**Furan-biotin with NBS oxidation versus vehicle-only avidin pull-downs from human epithelial cells**

Cultured human epithelial cells were labelled on ice with a furan-biotin probe. Oxidation with N-bromosuccinimide (NBS) turns the furan into a reactive intermediate that crosslinks to nearby lysine and cysteine residues, biotinylating proteins at the cell surface. Control dishes received only the DMSO vehicle. Biotinylated proteins were pulled down on avidin resin and identified by label-free mass spectrometry.

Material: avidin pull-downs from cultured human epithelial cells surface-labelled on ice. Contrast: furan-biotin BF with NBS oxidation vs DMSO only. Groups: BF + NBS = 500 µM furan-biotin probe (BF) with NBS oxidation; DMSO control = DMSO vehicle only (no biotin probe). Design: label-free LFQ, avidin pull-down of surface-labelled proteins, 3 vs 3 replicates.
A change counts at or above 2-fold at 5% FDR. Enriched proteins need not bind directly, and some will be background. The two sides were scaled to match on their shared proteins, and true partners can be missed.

Of 164 proteins tested, 87 were enriched.

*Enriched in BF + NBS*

| gene name | name | fold change | same direction in | q |
| --- | --- | --- | --- | --- |
| JUP | Junction plakoglobin | 73x | 3/3 | 0.01 |
| ANXA2/ANXA2P2 | Annexin A2 | 8.3x | 3/3 | 0.006 |
| SLC1A5 | Neutral amino acid transporter B(0) | 7.1x | 3/3 | 0.003 |
| HSPA5 | Endoplasmic reticulum chaperone BiP | 4.9x | 3/3 | 0.03 |
| EEF2 | Elongation factor 2 | 4.5x | 3/3 | 0.006 |
| HNRNPK | Heterogeneous nuclear ribonucleoprotein K | 3.3x | 3/3 | 0.02 |
| GAPDH | Glyceraldehyde-3-phosphate dehydrogenase | 3.1x | 3/3 | 0.03 |
| PKM | Pyruvate kinase PKM | 2.5x | 3/3 | 0.03 |
| HSP90AB1 | Heat shock protein HSP 90-beta | 2.2x | 3/3 | 0.02 |

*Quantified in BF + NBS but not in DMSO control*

| gene | name | replicates detected |
| --- | --- | --- |
| TFRC | Transferrin receptor protein 1 | 3/3 |
| CDH1 | Cadherin-1 | 3/3 |
| IGSF3 | Immunoglobulin superfamily member 3 | 3/3 |
| SLC3A2 | Amino acid transporter heavy chain SLC3A2 | 3/3 |
| PTPRF | Receptor-type tyrosine-protein phosphatase F | 3/3 |
| FREM2 | FRAS1-related extracellular matrix protein 2 | 3/3 |
| ATP1A1 | Sodium/potassium-transporting ATPase subunit alpha-1 | 3/3 |
| NCAM2 | Neural cell adhesion molecule 2 | 3/3 |
| ALCAM | CD166 antigen | 3/3 |
| CELSR2 | Cadherin EGF LAG seven-pass G-type receptor 2 | 3/3 |
| NRCAM | Neuronal cell adhesion molecule | 3/3 |
| PTGFRN | Prostaglandin F2 receptor negative regulator | 3/3 |
| CTNNB1 | Catenin beta-1 | 3/3 |
| L1CAM | Neural cell adhesion molecule L1 | 3/3 |
| BCAM | Basal cell adhesion molecule | 3/3 |
| ITGA2 | Integrin alpha-2 | 3/3 |
| DAG1 | Dystroglycan 1 | 3/3 |
| PTPRK | Receptor-type tyrosine-protein phosphatase kappa | 3/3 |
| ITGB1 | Integrin beta-1 | 3/3 |
| SEMA3C | Semaphorin-3C | 3/3 |
| PLXNB2 | Plexin-B2 | 3/3 |
| CA12 | Carbonic anhydrase 12 | 3/3 |
| PTK7 | Inactive tyrosine-protein kinase 7 | 3/3 |
| ITGB5 | Integrin beta-5 | 3/3 |
| CD9 | CD9 antigen | 3/3 |
| ATP1B3 | Sodium/potassium-transporting ATPase subunit beta-3 | 3/3 |
| NRP1 | Neuropilin-1 | 3/3 |
| EPCAM | Epithelial cell adhesion molecule | 3/3 |
| ENPP1 | Ectonucleotide pyrophosphatase/phosphodiesterase family member 1 | 3/3 |
| ADAM10 | Disintegrin and metalloproteinase domain-containing protein 10 | 3/3 |
| THBS1 | Thrombospondin-1 | 3/3 |
| FAT1 | Protocadherin Fat 1 | 3/3 |
| BSG | Basigin | 3/3 |
| ROBO1 | Roundabout homolog 1 | 3/3 |
| SLC44A2 | Choline transporter-like protein 2 | 3/3 |
| SLC39A6 | Zinc transporter ZIP6 | 3/3 |
| TACSTD2 | Tumor-associated calcium signal transducer 2 | 3/3 |
| ATP1B1 | Sodium/potassium-transporting ATPase subunit beta-1 | 3/3 |
| PTPRS | Receptor-type tyrosine-protein phosphatase S | 3/3 |
| PODXL | Podocalyxin | 3/3 |
| ST14 | Suppressor of tumorigenicity 14 protein | 3/3 |
| HLA-A/HLA-H | HLA class I histocompatibility antigen, A alpha chain | 3/3 |
| ITGB4 | Integrin beta-4 | 3/3 |
| ITGA3 | Integrin alpha-3 | 3/3 |
| DDR1 | Epithelial discoidin domain-containing receptor 1 | 3/3 |
| GPC6 | Glypican-6 | 3/3 |
| NECTIN2 | Nectin-2 | 3/3 |
| SLC39A10 | Zinc transporter ZIP10 | 3/3 |
| NOTCH2 | Neurogenic locus notch homolog protein 2 | 3/3 |
| CD99 | CD99 antigen | 3/3 |
| ITGB6 | Integrin beta-6 | 3/3 |
| ITGA6 | Integrin alpha-6 | 3/3 |
| ERBB3 | Receptor tyrosine-protein kinase erbB-3 | 3/3 |
| CELSR1 | Cadherin EGF LAG seven-pass G-type receptor 1 | 3/3 |
| CDH3 | Cadherin-3 | 3/3 |
| SPINT1 | Kunitz-type protease inhibitor 1 | 3/3 |
| PCDH1 | Protocadherin-1 | 3/3 |
| TPBG | Trophoblast glycoprotein | 3/3 |
| NPNT | Nephronectin | 3/3 |
| HLA-C | HLA class I histocompatibility antigen, C alpha chain | 3/3 |
| CD276 | CD276 antigen | 3/3 |
| TRIM28 | Transcription intermediary factor 1-beta | 3/3 |
| CEMIP2 | Cell surface hyaluronidase CEMIP2 | 3/3 |
| NPM1 | Nucleophosmin | 3/3 |
| SUSD2 | Sushi domain-containing protein 2 | 3/3 |
| ITGA5 | Integrin alpha-5 | 3/3 |
| SLC12A2 | Solute carrier family 12 member 2 | 3/3 |
| ADAM17 | Disintegrin and metalloproteinase domain-containing protein 17 | 3/3 |
| CNNM4 | Metal transporter CNNM4 | 3/3 |
| STEAP3 | Metalloreductase STEAP3 | 3/3 |
| SLC44A1 | Choline transporter-like protein 1 | 3/3 |
| CD44 | CD44 antigen | 3/3 |
| GPC1 | Glypican-1 | 3/3 |
| ECE1 | Endothelin-converting enzyme 1 | 3/3 |
| CD109 | CD109 antigen | 3/3 |
| HSP90B1 | Endoplasmin | 3/3 |
| TMEM132A | Transmembrane protein 132A | 3/3 |
| NECTIN4 | Nectin-4 | 3/3 |

Many of the proteins captured only with the probe are cell-surface proteins: the transporters SLC3A2 and ATP1A1, the receptors TFRC, ERBB3 and PTPRF, the adhesion molecules CDH1, ALCAM, NRCAM and NCAM2, and the glycoprotein BSG. Some abundant cytoplasmic proteins, including GAPDH, EEF2 and PKM, are also modestly enriched. The values describe capture relative to background binding and are not cellular abundances.